# RICTOR knockdown versus scrambled shRNA: phosphoproteome of unirradiated human ACHN renal carcinoma cells

RICTOR is required for the assembly and activity of mTORC2, which phosphorylates AKT, SGK1 and PKC kinases and shapes the actin cytoskeleton. Unirradiated ACHN renal carcinoma cells expressing an shRNA against RICTOR were compared with cells expressing a scrambled shRNA. Phosphopeptides were enriched on TiO2 and quantified label-free.

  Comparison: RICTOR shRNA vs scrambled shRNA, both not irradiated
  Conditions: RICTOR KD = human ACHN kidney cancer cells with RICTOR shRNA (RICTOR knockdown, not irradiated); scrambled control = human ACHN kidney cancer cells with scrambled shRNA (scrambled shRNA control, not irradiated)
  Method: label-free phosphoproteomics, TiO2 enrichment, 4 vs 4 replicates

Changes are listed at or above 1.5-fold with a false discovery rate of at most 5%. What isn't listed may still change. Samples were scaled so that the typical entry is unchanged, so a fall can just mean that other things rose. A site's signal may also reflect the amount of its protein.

Of 6059 phosphorylation sites compared, 118 were higher and 166 lower in “RICTOR KD” than in “scrambled control”.

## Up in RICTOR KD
Gene name	Site	Protein id	Name	Fold change	Same direction in	q
SHC1	S426	P29353	SHC-transforming protein 1	86x	4/4	0.002
DDX42	Y183	Q86XP3	ATP-dependent RNA helicase DDX42	75x	2/2	0.02
RRP12	S1080	Q5JTH9	RRP12-like protein	42x	4/4	0.008
MAPK8	Y185	P45983	Mitogen-activated protein kinase 8	38x	4/4	0.04
SLC4A1AP	S412	Q9BWU0	Kanadaptin	32x	2/2	0.04
MYO1E	S1002	Q12965	Unconventional myosin-Ie	28x	2/2	0.02
BCLAF1	S285	Q9NYF8	Bcl-2-associated transcription factor 1	25x	4/4	0.04
TOP2B	S1526	Q02880	DNA topoisomerase 2-beta	23x	4/4	0.04
ATN1	S101	P54259	Atrophin-1	23x	4/4	0.002
SRSF6	S301	Q13247	Serine/arginine-rich splicing factor 6	22x	4/4	0.03
MYO18A	S1998 and/or S2002	Q92614	Unconventional myosin-XVIIIa	19x	4/4	0.008
NCAPD2	Y1325	Q15021	Condensin complex subunit 1	19x	2/2	0.01
DPF2	S142	Q92785	Zinc finger protein ubi-d4	17x	4/4	0.002
PKP4	S403	Q99569	Plakophilin-4	17x	4/4	0.005
ATN1	S107	P54259	Atrophin-1	16x	4/4	0.007
DLGAP5	S689	Q15398	Disks large-associated protein 5	13x	2/2	0.04
PHF8	S857	Q9UPP1	Histone lysine demethylase PHF8	11x	4/4	0.02
NCOR2	S2046	Q9Y618	Nuclear receptor corepressor 2	10x	3/3	0.04
GTF3C4	S611	Q9UKN8	General transcription factor 3C polypeptide 4	9.7x	3/3	0.01
NFATC2IP	T190	Q8NCF5	NFATC2-interacting protein	9x	2/2	0.05
CREB5	T61	Q02930	Cyclic AMP-responsive element-binding protein 5	8.4x	4/4	0.03
AHNAK	T4430	Q09666	Neuroblast differentiation-associated protein AHNAK	8x	3/3	0.04
PKP4	S406	Q99569	Plakophilin-4	7.6x	4/4	0.01
PPME1	S243	Q9Y570	Protein phosphatase methylesterase 1	6.8x	4/4	0.0009
SH2D3A	S125	Q9BRG2	SH2 domain-containing protein 3A	6.3x	4/4	0.02
CLIP1	S195	P30622	CAP-Gly domain-containing linker protein 1	6.2x	2/2	0.04
TP53BP2	S556	Q13625	Apoptosis-stimulating of p53 protein 2	6.2x	2/2	0.04
GRAMD2B	T220	Q96HH9	GRAM domain-containing protein 2B	6.2x	4/4	0.002
GRAMD2B	S225	Q96HH9	GRAM domain-containing protein 2B	6.2x	4/4	0.002
GRAMD2B	S221	Q96HH9	GRAM domain-containing protein 2B	6.1x	4/4	0.006
PROSER2	S212	Q86WR7	Proline and serine-rich protein 2	5.7x	4/4	0.04
PPP1R3G	S86	B7ZBB8	Protein phosphatase 1 regulatory subunit 3G	5.7x	4/4	0.04
FOXK1	S257	P85037	Forkhead box protein K1	5.6x	4/4	0.04
DNMT1	S714	P26358	DNA (cytosine-5)-methyltransferase 1	5.5x	4/4	0.01
AHNAK	T4100	Q09666	Neuroblast differentiation-associated protein AHNAK	5.5x	4/4	0.04
WIPF3	S281	A6NGB9	WAS/WASL-interacting protein family member 3	5.2x	4/4	0.008
SRRM2	S1152	Q9UQ35	Serine/arginine repetitive matrix protein 2	5.1x	3/3	0.03
NHS	S418	Q6T4R5	Actin remodeling regulator NHS	5x	4/4	0.04
POLR1A	T357	O95602	DNA-directed RNA polymerase I subunit RPA1	5x	4/4	0.02
RBM15	S257	Q96T37	RNA-binding protein 15	4.8x	3/3	0.04
ATXN2L	S559	Q8WWM7	Ataxin-2-like protein	4.7x	4/4	0.02
ACACA	S5	Q13085	Acetyl-CoA carboxylase 1	4.6x	4/4	0.008
SCRIB	S1348	Q14160	Protein scribble homolog	4.2x	4/4	0.03
EPB41L3	S962	Q9Y2J2	Band 4.1-like protein 3	4.1x	4/4	0.008
DYNC1LI1	T513	Q9Y6G9	Cytoplasmic dynein 1 light intermediate chain 1	4x	3/3	0.005
UFD1	S247	Q92890	Ubiquitin recognition factor in ER-associated degradation protein 1	4x	2/2	0.04
KIF18B	S662	Q86Y91	Kinesin-like protein KIF18B	3.9x	3/3	0.04
PAX8	S303	Q06710	Paired box protein Pax-8	3.8x	3/3	0.02
EPS15	S796	P42566	Epidermal growth factor receptor substrate 15	3.8x	4/4	0.009
PTPN1	S352	P18031	Tyrosine-protein phosphatase non-receptor type 1	3.7x	3/3	0.04
LPIN1	S887	Q14693	Phosphatidate phosphatase LPIN1	3.5x	4/4	0.04
WASHC2A/WASHC2C	S284	Q641Q2	WASH complex subunit 2A	3.5x	4/4	0.006
LIMA1	S617	Q9UHB6	LIM domain and actin-binding protein 1	3.4x	4/4	0.01
PAK2	S58	Q13177	Serine/threonine-protein kinase PAK 2	3.3x	4/4	0.03
PFAS	S215	O15067	Phosphoribosylformylglycinamidine synthase	3.3x	4/4	0.006
GPHN	S194	Q9NQX3	Gephyrin	3.3x	4/4	0.04
GPHN	S188	Q9NQX3	Gephyrin	3.2x	4/4	0.04
PPFIBP2	S329	Q8ND30	Liprin-beta-2	3.1x	4/4	0.03
STK3	S316	Q13188	Serine/threonine-protein kinase 3	3.1x	4/4	0.007
MARK2	S619	Q7KZI7	Serine/threonine-protein kinase MARK2	3x	4/4	0.02
MINDY2	S94	Q8NBR6	Ubiquitin carboxyl-terminal hydrolase MINDY-2	2.9x	4/4	0.01
ABCC1	S918	P33527	Multidrug resistance-associated protein 1	2.9x	4/4	0.01
LMO7	S1563	Q8WWI1	LIM domain only protein 7	2.9x	4/4	0.03
DCK	S74	P27707	Deoxycytidine kinase	2.9x	4/4	0.04
SP110	S244	Q9HB58	Sp110 nuclear body protein	2.8x	4/4	0.02
SRRM2	T1177	Q9UQ35	Serine/arginine repetitive matrix protein 2	2.8x	3/3	0.03
MYO18A	S2007	Q92614	Unconventional myosin-XVIIIa	2.8x	4/4	0.04
MKI67	S130	P46013	Proliferation marker protein Ki-67	2.8x	4/4	0.04
STBD1	S148	O95210	Starch-binding domain-containing protein 1	2.8x	4/4	0.04
NHS	S415	Q6T4R5	Actin remodeling regulator NHS	2.7x	4/4	0.03
DHCR7	S14	Q9UBM7	7-dehydrocholesterol reductase	2.7x	4/4	0.03
PARN	S557	O95453	Poly(A)-specific ribonuclease PARN	2.6x	4/4	0.002
CARMIL1	S1288	Q5VZK9	F-actin-uncapping protein LRRC16A	2.6x	4/4	0.002
AMPD2	S46	Q01433	AMP deaminase 2	2.6x	4/4	0.008
AHSA1	T217	O95433	Activator of 90 kDa heat shock protein ATPase homolog 1	2.6x	3/3	0.04
RPTOR	S863	Q8N122	Regulatory-associated protein of mTOR	2.6x	4/4	0.03
LARP4B	S585	Q92615	La-related protein 4B	2.6x	4/4	0.05
MKI67	T1091	P46013	Proliferation marker protein Ki-67	2.6x	4/4	0.05
NUFIP2	S113	Q7Z417	FMR1-interacting protein NUFIP2	2.5x	4/4	0.04
NOP2	S58	P46087	28S rRNA (cytosine(4447)-C(5))-methyltransferase	2.5x	4/4	0.006
PKP4	S337	Q99569	Plakophilin-4	2.5x	4/4	0.03
AHCTF1	S2212	Q8WYP5	Protein ELYS	2.4x	4/4	0.04
C1orf226	S225	A1L170	Uncharacterized protein C1orf226	2.4x	4/4	0.01
C1orf226	S222	A1L170	Uncharacterized protein C1orf226	2.4x	4/4	0.01
TJAP1	S491	Q5JTD0	Tight junction-associated protein 1	2.3x	3/3	0.04
ASAP1	S1027	Q9ULH1	Arf-GAP with SH3 domain, ANK repeat and PH domain-containing protein 1	2.3x	3/3	0.04
PPP1R13L	S113	Q8WUF5	RelA-associated inhibitor	2.3x	4/4	0.04
PKMYT1	S469	Q99640	Membrane-associated tyrosine- and threonine-specific cdc2-inhibitory kinase	2.3x	4/4	0.03
ARHGAP32	S613	A7KAX9	Rho GTPase-activating protein 32	2.2x	4/4	0.04
RAB3GAP2	S450	Q9H2M9	Rab3 GTPase-activating protein non-catalytic subunit	2.2x	4/4	0.01
PPP1R13L	S567	Q8WUF5	RelA-associated inhibitor	2.2x	4/4	0.03
SLC38A7	S28	Q9NVC3	Sodium-coupled neutral amino acid transporter 7	2.2x	4/4	0.03
EGFR	S1064	P00533	Epidermal growth factor receptor	2.2x	4/4	0.04
SNX17	S421	Q15036	Sorting nexin-17	2.1x	4/4	0.01
AFDN	S1721	P55196	Afadin	2.1x	4/4	0.04
TOP2A	S1374	P11388	DNA topoisomerase 2-alpha	2.1x	4/4	0.02
KIF18B	S404	Q86Y91	Kinesin-like protein KIF18B	2.1x	4/4	0.02
TRIM28	S473	Q13263	Transcription intermediary factor 1-beta	2x	4/4	0.006
TAF7	S159	Q15545	Transcription initiation factor TFIID subunit 7	2x	4/4	0.05
CSRP1	S192	P21291	Cysteine and glycine-rich protein 1	2x	4/4	0.04
SPG21	S304	Q9NZD8	Maspardin	2x	4/4	0.02
PNN	S66	Q9H307	Pinin	2x	4/4	0.04
SPAG9	S815	O60271	C-Jun-amino-terminal kinase-interacting protein 4	1.9x	4/4	0.02
MET	S966	P08581	Hepatocyte growth factor receptor	1.9x	4/4	0.04
TRUB1	S11	Q8WWH5	Pseudouridylate synthase TRUB1	1.9x	4/4	0.01
ELOA	S516	Q14241	Elongin-A	1.9x	3/3	0.04
GPAT3	S68	Q53EU6	Glycerol-3-phosphate acyltransferase 3	1.9x	4/4	0.02
PKP4	S314	Q99569	Plakophilin-4	1.8x	4/4	0.02
RRP1B	S706	Q14684	Ribosomal RNA processing protein 1 homolog B	1.8x	4/4	0.03
FASN	S207	P49327	Fatty acid synthase	1.8x	3/3	0.04
CARMIL1	S1291	Q5VZK9	F-actin-uncapping protein LRRC16A	1.8x	4/4	0.04
AHNAK	S5830	Q09666	Neuroblast differentiation-associated protein AHNAK	1.7x	4/4	0.04
PALM2AKAP2	S383	Q9Y2D5	PALM2-AKAP2 fusion protein	1.7x	4/4	0.05
FAM83G	S760	A6ND36	Protein FAM83G	1.6x	4/4	0.05
DDX21	S71	Q9NR30	Nucleolar RNA helicase 2	1.6x	4/4	0.04
AJUBA	S119	Q96IF1	LIM domain-containing protein ajuba	1.6x	4/4	0.04
NOP58	S514	Q9Y2X3	Nucleolar protein 58	1.6x	4/4	0.04
NELFE	S51	P18615	Negative elongation factor E	1.5x	4/4	0.04

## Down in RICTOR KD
Gene name	Residue	Protein id	Protein	Fold change	Same direction in	q
SPTBN1	S2165	Q01082	Spectrin beta chain, non-erythrocytic 1	51x	4/4	0.0006
SVIL	S238	O95425	Supervillin	30x	4/4	2e-05
DSP	S165	P15924	Desmoplakin	29x	2/2	0.04
OBSL1	S4	O75147	Obscurin-like protein 1	25x	2/2	0.04
AKAP12	S612	Q02952	A-kinase anchor protein 12	24x	2/2	0.004
ZBED6	S381	P86452	Zinc finger BED domain-containing protein 6	18x	2/2	0.03
PAFAH1B2	S2	P68402	Platelet-activating factor acetylhydrolase IB subunit alpha2	17x	2/2	0.03
SART3	S16	Q15020	Spliceosome associated factor 3, U4/U6 recycling protein	15x	3/3	0.04
EIF4B	T450	P23588	Eukaryotic translation initiation factor 4B	12x	2/2	0.05
NES	S768	P48681	Nestin	11x	4/4	0.002
SLC38A10	S802	Q9HBR0	Solute carrier family 38 member 10	11x	3/3	0.004
BAIAP2L1	S255	Q9UHR4	BAR/IMD domain-containing adapter protein 2-like 1	7.7x	4/4	0.05
MAP1B	S609	P46821	Microtubule-associated protein 1B	7.5x	2/2	0.02
NHSL3	S342	Q9P206	NHS-like protein 3	6.9x	2/2	0.02
SSH3	S9	Q8TE77	Protein phosphatase Slingshot homolog 3	6.5x	4/4	0.008
ATL1	S10	Q8WXF7	Atlastin-1	6.4x	3/3	0.04
RICTOR	S21	Q6R327	Rapamycin-insensitive companion of mTOR	6.2x	3/3	0.02
SH3BP1	S544	Q9Y3L3	SH3 domain-binding protein 1	6.1x	2/2	0.02
LRWD1	S259	Q9UFC0	Leucine-rich repeat and WD repeat-containing protein 1	5.7x	3/3	0.03
CLDN11	S198	O75508	Claudin-11	5.6x	4/4	0.002
TPCN1	S795	Q9ULQ1	Two pore channel protein 1	5.5x	3/3	0.02
TRIM32	S328	Q13049	E3 ubiquitin-protein ligase TRIM32	5.4x	4/4	0.01
SATB2	S594	Q9UPW6	DNA-binding protein SATB2	5.1x	2/2	0.01
CLIP2	S294	Q9UDT6	CAP-Gly domain-containing linker protein 2	4.6x	2/2	0.01
SCARF2	S687	Q96GP6	Scavenger receptor class F member 2	4.4x	4/4	0.04
KIF18A	S695	Q8NI77	Kinesin-like protein KIF18A	4.4x	3/3	0.02
DPYSL3	S522	Q14195	Dihydropyrimidinase-related protein 3	4.4x	4/4	0.002
ANLN	S323	Q9NQW6	Anillin	4.2x	4/4	0.002
BCL9L	S997	Q86UU0	B-cell CLL/lymphoma 9-like protein	4.2x	4/4	0.03
DAPK3	S312	O43293	Death-associated protein kinase 3	4.1x	4/4	0.02
BAZ1B	S161	Q9UIG0	Tyrosine-protein kinase BAZ1B	4x	3/3	0.01
LRWD1	S251	Q9UFC0	Leucine-rich repeat and WD repeat-containing protein 1	4x	4/4	0.01
IRF2BPL	S215	Q9H1B7	Probable E3 ubiquitin-protein ligase IRF2BPL	4x	4/4	0.03
CTNND1	S349	O60716	Catenin delta-1	3.6x	4/4	0.03
KDM2B	S474	Q8NHM5	Lysine-specific demethylase 2B	3.6x	3/3	0.02
PDHA1	S232	P08559	Pyruvate dehydrogenase E1 component subunit alpha, somatic form, mitochondrial	3.5x	4/4	0.006
SPINDOC	S308	Q9BUA3	Spindlin interactor and repressor of chromatin-binding protein	3.5x	4/4	0.04
CCDC82	S131	Q8N4S0	Coiled-coil domain-containing protein 82	3.4x	4/4	0.01
IRF2BPL	S662	Q9H1B7	Probable E3 ubiquitin-protein ligase IRF2BPL	3.3x	4/4	0.04
AHNAK	S135	Q09666	Neuroblast differentiation-associated protein AHNAK	3.3x	4/4	0.006
IRS2	T520	Q9Y4H2	Insulin receptor substrate 2	3.3x	4/4	0.05
ITPRID2	S746	P28290	Protein ITPRID2	3.3x	2/2	0.04
TJP2	S266	Q9UDY2	Tight junction protein 2	3.3x	4/4	0.006
PDS5B	S1182	Q9NTI5	Sister chromatid cohesion protein PDS5 homolog B	3.2x	3/3	0.05
POM121C/POM121	S412	A8CG34	Nuclear envelope pore membrane protein POM 121C	3.2x	4/4	0.007
TJP2	S170	Q9UDY2	Tight junction protein 2	3.1x	2/2	0.03
PML	S527	P29590	Protein PML	3.1x	4/4	0.002
PML	S38	P29590	Protein PML	3.1x	4/4	0.02
PML	S518	P29590	Protein PML	3x	4/4	0.002
CYBRD1	S248	Q53TN4	Plasma membrane ascorbate-dependent reductase CYBRD1	3x	4/4	0.005
HMGA2	S44	P52926	High mobility group protein HMGI-C	3x	4/4	0.007
AKAP9	S1642	Q99996	A-kinase anchor protein 9	3x	3/3	0.03
DOCK7	S180	Q96N67	Dedicator of cytokinesis protein 7	3x	3/3	0.04
CAMKK1	S475	Q8N5S9	Calcium/calmodulin-dependent protein kinase kinase 1	2.8x	3/3	0.04
GAB1	Y659	Q13480	GRB2-associated-binding protein 1	2.8x	3/3	0.01
ANK2	S34	Q01484	Ankyrin-2	2.8x	4/4	0.01
NAV3	S1039	Q8IVL0	Neuron navigator 3	2.8x	4/4	0.04
NAV3	S1045	Q8IVL0	Neuron navigator 3	2.8x	4/4	0.04
ADRB2	S246	P07550	Beta-2 adrenergic receptor	2.8x	3/3	0.03
DAB2	S401	P98082	Disabled homolog 2	2.8x	4/4	0.006
IRF2BPL	S547	Q9H1B7	Probable E3 ubiquitin-protein ligase IRF2BPL	2.8x	4/4	0.002
CTNND1	S268	O60716	Catenin delta-1	2.7x	4/4	0.007
VAMP3	S44	Q15836	Vesicle-associated membrane protein 3	2.7x	4/4	0.008
ARHGAP29	S1144	Q52LW3	Rho GTPase-activating protein 29	2.7x	3/3	0.04
SPP1	S254	P10451	Osteopontin	2.7x	4/4	0.02
DENND4C	S1285	Q5VZ89	DENN domain-containing protein 4C	2.7x	4/4	0.03
MPRIP	S993	Q6WCQ1	Myosin phosphatase Rho-interacting protein	2.7x	4/4	0.02
FNDC3B	S208	Q53EP0	Fibronectin type III domain-containing protein 3B	2.6x	4/4	0.008
DENND5A	S193	Q6IQ26	DENN domain-containing protein 5A	2.6x	4/4	0.007
ARHGAP31	S346	Q2M1Z3	Rho GTPase-activating protein 31	2.6x	4/4	0.009
PPP1R12A	S695	O14974	Protein phosphatase 1 regulatory subunit 12A	2.6x	4/4	0.04
KCNAB2	S9	Q13303	Voltage-gated potassium channel subunit beta-2	2.6x	3/3	0.04
FRMD4A	S694	Q9P2Q2	FERM domain-containing protein 4A	2.5x	4/4	0.005
TNKS1BP1	S672	Q9C0C2	182 kDa tankyrase-1-binding protein	2.5x	4/4	0.05
DLG1	T683	Q12959	Disks large homolog 1	2.5x	4/4	0.04
PML	S36	P29590	Protein PML	2.5x	4/4	0.02
SPP1	S270	P10451	Osteopontin	2.5x	4/4	0.02
MAP1B	S2209 and/or S2211	P46821	Microtubule-associated protein 1B	2.4x	4/4	0.006
VCL	Y822	P18206	Vinculin	2.4x	4/4	0.03
TMCC3	S216	Q9ULS5	Transmembrane and coiled-coil domain protein 3	2.4x	4/4	0.04
CCDC85C	S246	A6NKD9	Coiled-coil domain-containing protein 85C	2.4x	4/4	0.04
BNIP2	S114	Q12982	BCL2/adenovirus E1B 19 kDa protein-interacting protein 2	2.4x	4/4	0.006
IQGAP3	T1415	Q86VI3	Ras GTPase-activating-like protein IQGAP3	2.3x	4/4	0.01
ADD2	S596 and/or S600	P35612	Beta-adducin	2.3x	3/3	0.04
CHD3	T1595	Q12873	Chromodomain-helicase-DNA-binding protein 3	2.3x	3/3	0.01
TNKS1BP1	S893	Q9C0C2	182 kDa tankyrase-1-binding protein	2.3x	4/4	0.009
LMNA	S22	P02545	Prelamin-A/C	2.3x	4/4	0.04
MAP1B	S1427	P46821	Microtubule-associated protein 1B	2.3x	4/4	0.02
PTPN12	S673	Q05209	Tyrosine-protein phosphatase non-receptor type 12	2.3x	4/4	0.03
WFS1	T30	O76024	Wolframin	2.3x	2/2	0.04
FARP1	S872	Q9Y4F1	FERM, ARHGEF and pleckstrin domain-containing protein 1	2.3x	4/4	0.04
IRF2BPL	S659	Q9H1B7	Probable E3 ubiquitin-protein ligase IRF2BPL	2.3x	4/4	0.04
PDHA1	S300	P08559	Pyruvate dehydrogenase E1 component subunit alpha, somatic form, mitochondrial	2.2x	4/4	0.009
TGOLN2	S298	O43493	Trans-Golgi network integral membrane protein 2	2.2x	4/4	0.01
SYNE1	S8223	Q8NF91	Nesprin-1	2.2x	3/3	0.03
DLG1	S575	Q12959	Disks large homolog 1	2.2x	4/4	0.02
AHNAK2	S294	Q8IVF2	Protein AHNAK2	2.2x	4/4	0.007
DYNC1H1	S4368	Q14204	Cytoplasmic dynein 1 heavy chain 1	2.2x	4/4	0.04
CAMKK1	S458	Q8N5S9	Calcium/calmodulin-dependent protein kinase kinase 1	2.2x	4/4	0.04
NFKB1	S907	P19838	Nuclear factor NF-kappa-B p105 subunit	2.2x	4/4	0.04
SV2A	S127	Q7L0J3	Synaptic vesicle glycoprotein 2A	2.2x	3/3	0.05
PRKD2	T199	Q9BZL6	Serine/threonine-protein kinase D2	2.2x	4/4	0.01
PRKD2	S197	Q9BZL6	Serine/threonine-protein kinase D2	2.2x	4/4	0.01
TP53BP1	S1068	Q12888	TP53-binding protein 1	2.2x	4/4	0.02
CTNND1	S230	O60716	Catenin delta-1	2.2x	4/4	0.05
CARHSP1	S52	Q9Y2V2	Calcium-regulated heat-stable protein 1	2.2x	4/4	0.01
LUZP1	S905	Q86V48	Leucine zipper protein 1	2.1x	4/4	0.02
NHSL1	S1089	Q5SYE7	NHS-like protein 1	2.1x	4/4	0.03
ANKIB1	S737	Q9P2G1	Ankyrin repeat and IBR domain-containing protein 1	2.1x	4/4	0.01
TMX1	S270	Q9H3N1	Thioredoxin-related transmembrane protein 1	2.1x	4/4	0.03
CHCHD3	S50	Q9NX63	MICOS complex subunit MIC19	2.1x	4/4	0.009
CAVIN1	S300	Q6NZI2	Caveolae-associated protein 1	2.1x	4/4	0.04
PIEZO1	S1646	Q92508	Piezo-type mechanosensitive ion channel component 1	2.1x	4/4	0.02
OTUD4	S1006	Q01804	OTU domain-containing protein 4	2.1x	4/4	0.03
MCAM	S606	P43121	Cell surface glycoprotein MUC18	2.1x	4/4	0.03
AMOTL2	S759	Q9Y2J4	Angiomotin-like protein 2	2.1x	3/3	0.05
PPIP5K1	S944	Q6PFW1	Inositol hexakisphosphate and diphosphoinositol-pentakisphosphate kinase 1	2x	4/4	0.04
FOSL2	S211	P15408	Fos-related antigen 2	2x	4/4	0.03
PPFIBP1	S579	Q86W92	Liprin-beta-1	2x	4/4	0.04
MAP3K7	S389	O43318	Mitogen-activated protein kinase kinase kinase 7	2x	4/4	0.03
TBC1D15	S70	Q8TC07	TBC1 domain family member 15	2x	4/4	0.01
FRMD6	S544	Q96NE9	FERM domain-containing protein 6	2x	4/4	0.02
ZYX	S259	Q15942	Zyxin	2x	4/4	0.01
PLIN3	S130	O60664	Perilipin-3	2x	4/4	0.008
FGD6	S410	Q6ZV73	FYVE, RhoGEF and PH domain-containing protein 6	1.9x	3/3	0.03
TANC2	S1545	Q9HCD6	Protein TANC2	1.9x	4/4	0.02
PSIP1	S105	O75475	PC4 and SFRS1-interacting protein	1.9x	3/3	0.04
BOD1L1	S1531	Q8NFC6	Biorientation of chromosomes in cell division protein 1-like 1	1.9x	3/3	0.04
DOCK7	S1432	Q96N67	Dedicator of cytokinesis protein 7	1.9x	4/4	0.01
TANK	S129	Q92844	TRAF family member-associated NF-kappa-B activator	1.9x	3/3	0.04
ARHGEF28	S535	Q8N1W1	Rho guanine nucleotide exchange factor 28	1.9x	3/3	0.04
TNKS1BP1	S1666	Q9C0C2	182 kDa tankyrase-1-binding protein	1.9x	4/4	0.04
RNF213	S2273	Q63HN8	E3 ubiquitin-protein ligase RNF213	1.9x	4/4	0.02
GOLGA4	S41	Q13439	Golgin subfamily A member 4	1.9x	3/3	0.03
TNKS1BP1	S1383	Q9C0C2	182 kDa tankyrase-1-binding protein	1.9x	4/4	0.02
FGD6	S721	Q6ZV73	FYVE, RhoGEF and PH domain-containing protein 6	1.9x	4/4	0.02
SGPP1	S112	Q9BX95	Sphingosine-1-phosphate phosphatase 1	1.9x	4/4	0.04
ZFYVE19	S354	Q96K21	Abscission/NoCut checkpoint regulator	1.8x	4/4	0.04
MAP1B	S1265	P46821	Microtubule-associated protein 1B	1.8x	4/4	0.04
PPP1R12A	T696	O14974	Protein phosphatase 1 regulatory subunit 12A	1.8x	4/4	0.04
LEMD2	S499	Q8NC56	LEM domain-containing protein 2	1.8x	4/4	0.05
RAB12	S21	Q6IQ22	Ras-related protein Rab-12	1.8x	4/4	0.02
TEP1	S397	Q99973	Telomerase protein component 1	1.8x	4/4	0.04
WDR44	S50	Q5JSH3	WD repeat-containing protein 44	1.8x	3/3	0.04
MAP3K20	S633	Q9NYL2	Mitogen-activated protein kinase kinase kinase 20	1.8x	4/4	0.03
CEP170	S1162	Q5SW79	Centrosomal protein of 170 kDa	1.8x	4/4	0.04
MAP4K5	S400	Q9Y4K4	Mitogen-activated protein kinase kinase kinase kinase 5	1.7x	4/4	0.05
BOD1L1	S3019	Q8NFC6	Biorientation of chromosomes in cell division protein 1-like 1	1.7x	4/4	0.05
ANTXR1	S362	Q9H6X2	Anthrax toxin receptor 1	1.7x	4/4	0.03
AKAP13	S2728	Q12802	A-kinase anchor protein 13	1.7x	4/4	0.04
FMNL1	S624	O95466	Formin-like protein 1	1.7x	4/4	0.04
MAP3K20	S637	Q9NYL2	Mitogen-activated protein kinase kinase kinase 20	1.7x	4/4	0.04
MAP1B	S1881	P46821	Microtubule-associated protein 1B	1.7x	4/4	0.04
BAZ1B	S1468	Q9UIG0	Tyrosine-protein kinase BAZ1B	1.7x	4/4	0.04
SASH1	S813	O94885	SAM and SH3 domain-containing protein 1	1.7x	4/4	0.04
RMDN3	S46	Q96TC7	Regulator of microtubule dynamics protein 3	1.6x	4/4	0.02
SETX	S947	Q7Z333	Probable helicase senataxin	1.6x	4/4	0.05
ANKRD26	S631	Q9UPS8	Ankyrin repeat domain-containing protein 26	1.6x	4/4	0.05
PHLDA3	S119	Q9Y5J5	Pleckstrin homology-like domain family A member 3	1.6x	4/4	0.04
PEA15	S116	Q15121	Astrocytic phosphoprotein PEA-15	1.5x	4/4	0.04
SRPK2	S497	P78362	SRSF protein kinase 2	1.5x	4/4	0.03
FUNDC2	S151	Q9BWH2	FUN14 domain-containing protein 2	1.5x	4/4	0.04
RBMX	S352	P38159	RNA-binding motif protein, X chromosome	1.5x	4/4	0.04
SCAF1	S874	Q9H7N4	Splicing factor, arginine/serine-rich 19	1.5x	4/4	0.05
SRPK2	S494	P78362	SRSF protein kinase 2	1.5x	4/4	0.04

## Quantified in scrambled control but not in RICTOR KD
Symbol	Site	Protein id	Name	Replicates detected
RICTOR	S1219	Q6R327	Rapamycin-insensitive companion of mTOR	4/4

RICTOR S21 is lower in knockdown cells and RICTOR S1219 was not detected there, which fits reduced RICTOR protein. Lower sites include several on cytoskeletal and junction proteins (SPTBN1, SVIL, DSP, NES), while SHC1 S426 and the JNK activation-loop residue MAPK8 Y185 are higher. The comparison is between two shRNA-carrying lines, so off-target or line-specific effects cannot be excluded.